## Albumin (alb), Xenopus tropicalis

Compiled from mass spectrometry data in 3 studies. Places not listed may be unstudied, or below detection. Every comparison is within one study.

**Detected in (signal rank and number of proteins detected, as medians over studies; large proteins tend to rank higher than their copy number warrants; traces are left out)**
- toe tip	rank 1 of 2300 (1 study)
- toe tip with claw	rank 4 of 2100 (1 study)
- back skin	rank 5 of 2100 (1 study)
- stratum corneum	rank 170 of 290 (1 study)

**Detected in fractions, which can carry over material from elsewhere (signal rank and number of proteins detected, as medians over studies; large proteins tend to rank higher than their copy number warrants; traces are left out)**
- skin, stratum corneum	rank 100 of 1200 (1 study)